## Danio rerio sv2ba (Synaptic vesicle glycoprotein 2Ba) [F1Q9Q1]

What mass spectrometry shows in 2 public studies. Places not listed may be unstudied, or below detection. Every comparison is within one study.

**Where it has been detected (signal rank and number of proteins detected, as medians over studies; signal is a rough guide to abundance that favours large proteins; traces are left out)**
  eye; rank 820 of 2700 (1 study)
  larva; rank 2100 of 6000 (1 study)

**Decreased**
  bbs1 knockout vs wild type [whole eyes of adult zebrafish]: 1.7x (n=4)